Title: Fam221a (Protein FAM221A), Mus musculus

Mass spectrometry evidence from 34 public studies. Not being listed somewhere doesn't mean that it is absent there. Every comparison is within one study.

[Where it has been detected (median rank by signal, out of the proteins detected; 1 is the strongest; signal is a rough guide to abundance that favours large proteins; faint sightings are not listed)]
- round spermatids	no. 1200 of 6100 (2 studies, 920 to 1400)
- mini-oocytes	no. 1300 of 6000 (1 study)
- full-grown oocytes	no. 1600 of 3800 (2 studies, 1100 to 2100)
- testis	no. 2200 of 5500 (6 studies, 1800 to 5200)
- spermatogonia	no. 2800 of 5900 (2 studies, 2700 to 2800)
- CGR8 cells	no. 2800 of 6000 (1 study)
- spermatocytes	no. 3100 of 7000 (1 study)
- oocytes	no. 2300 of 3700 (3 studies, 1500 to 2400)
- late 2-cell embryo	no. 2800 of 5200 (2 studies, 2300 to 3300)
- morula	no. 2700 of 4300 (2 studies, 2100 to 3300)
- late 1-cell embryo	no. 3000 of 5200 (2 studies, 2700 to 3300)
- lung	no. 4300 of 7900 (5 studies, 3300 to 6400)
- embryonic stem cells	no. 4500 of 7200 (1 study)
- pelvis	no. 4200 of 6100 (1 study)
- CD8+ T cells	no. 5100 of 7900 (1 study)
- BV-2 cells	no. 5400 of 8100 (1 study)
- pancreas	no. 5300 of 7900 (1 study)

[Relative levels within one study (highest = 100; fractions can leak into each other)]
- late 2-cell embryo 100, late 1-cell embryo 93, MII oocytes 74, 4-cell embryo 64, down to blastocyst 28

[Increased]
- methyl beta-cyclodextrin (24 h) vs vehicle — membrane fraction of bone marrow cells from INR leukemic mice cultured ex vivo — 1.9× (n=3)
- FOXK1 overexpression vs empty vector, non-stimulated — primary CD4+ T cells from mice transduced with a Foxk1 vector vs primary CD4+ T cells from mice transduced with an empty vector — 1.7× (n=4)
- FOXK1 overexpression vs empty vector, both activated with CD3/CD28 for 48 h — primary CD4+ T cells from mice transduced with a Foxk1 vector vs primary CD4+ T cells from mice transduced with an empty vector — 2× (n=4)
- LPS (24 h) vs untreated, in wild type cells — immortalized adult-derived mouse microglial (IMG) cells — 1.8× (n=3)
- postnatal day 5 vs day 2 — oocytes isolated from mouse ovaries — 4× (n=6)

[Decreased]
- GATA-2 -77 enhancer mutant vs wild type — FACS-sorted blood progenitor cells from mice — 3.8× (n=3)
- Compound 27 Elovl1 inhibitor (5 days) vs vehicle — cytoplasmic fraction of bone marrow cells from INR leukemic mice co-cultured with bone marrow endothelial cells — 1.6× (n=3)
- CD3/CD28 activation for 24 h vs non-stimulated, empty vector — primary CD4+ T cells from mice transduced with an empty vector — 1.5× (n=4)
- CD3/CD28 activation for 48 h vs non-stimulated, empty vector — primary CD4+ T cells from mice transduced with an empty vector — 2.2× (n=4)
- wild-type Citrobacter rodentium infection vs uninfected — intestinal epithelial cells isolated from the colon of mice — 1.6× (n=2)
- postnatal day 15 vs day 10 — oocytes isolated from mouse ovaries — 2.4× (n=6)
- human aromatase overexpression (AROM+) vs wild type — testis of 11-month-old male mice — 2.4× (n=3)
- NHWD870 (4 mg/kg, 3 weeks) vs untreated — testis of six-week-old male C57 mice — 1.6× (n=3)